== Cfi Complement factor I, Rattus norvegicus ==

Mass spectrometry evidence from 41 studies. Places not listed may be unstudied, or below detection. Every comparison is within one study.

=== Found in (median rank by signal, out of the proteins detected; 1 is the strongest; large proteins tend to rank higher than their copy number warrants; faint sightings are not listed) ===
  blood serum: rank 50 of 660 (2 studies, 21 to 78)
  blood plasma: rank 54 of 230 (3 studies, 52 to 160)
  cerebrospinal fluid: rank 120 of 730 (2 studies, 83 to 160)
  bronchoalveolar lavage fluid: rank 240 of 470 (1 study)
  blood: rank 630 of 1400 (1 study)
  heart: rank 1300 of 4300 (8 studies, middle half 900 to 1600)
  ovary: rank 1100 of 2400 (1 study)
  neurointermediate lobe of pituitary: rank 2000 of 7400 (2 studies, 1800 to 2100)
  liver: rank 1400 of 3600 (6 studies, 1000 to 2100)
  PC12 cells: rank 1600 of 3900 (1 study)
  heart left ventricle: rank 1600 of 3300 (4 studies, 1000 to 2000)
  right atrium: rank 2400 of 5700 (1 study)
  left atrium: rank 2600 of 5600 (1 study)
  submandibular gland: rank 2400 of 4700 (1 study)
  right ventricle: rank 2600 of 5300 (1 study)
  thymus: rank 2400 of 3800 (1 study)
  left ventricle: rank 2900 of 5400 (1 study)
  spinal cord: rank 3400 of 7100 (1 study)
  trigeminal ganglion: rank 3300 of 4800 (1 study)
  heart primordium: rank 4700 of 7200 (1 study)

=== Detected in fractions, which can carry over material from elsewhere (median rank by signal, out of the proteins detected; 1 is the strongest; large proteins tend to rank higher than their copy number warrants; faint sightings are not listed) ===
  blood plasma, depleted of abundant proteins: rank 43 of 2800 (2 studies, 35 to 51)
  liver, microsomes: rank 430 of 5400 (1 study)
  primary hepatocytes, culture medium: rank 200 of 720 (1 study)
  cultured neuronal cells, culture medium: rank 750 of 2900 (1 study)

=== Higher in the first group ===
  4 h after 13.5 min ischemia-reperfusion vs early time point, without preconditioning [left ventricular myocardium of adult male Sprague-Dawley rats]: 2.7× (n=8)
  ZSF1 obese HFpEF vs WKY control [liver of rats]: 1.6× (n=5)
  3 h after oleic acid vs before treatment [lung tissue of rats]: 4.7× (n=3)
  6 h after oleic acid vs before treatment [lung tissue of rats]: 3.6× (n=3)
  24 h after oleic acid vs before treatment [lung tissue of rats]: 1.7× (n=3)
  cryoapplication spinal cord injury site vs intact (15 h) [spinal cord of adult Sprague-Dawley rats]: 8.1× (n=2)

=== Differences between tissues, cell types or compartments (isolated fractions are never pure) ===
  defect callus with scaffold vs contralateral bone, non-diabetic rats, 21 days [femoral bone tissue of rats]: 1.8× higher (n=4)
  defect callus with scaffold vs contralateral bone, diabetic rats, 21 days [femoral bone tissue of rats]: 2.4× higher (n=4)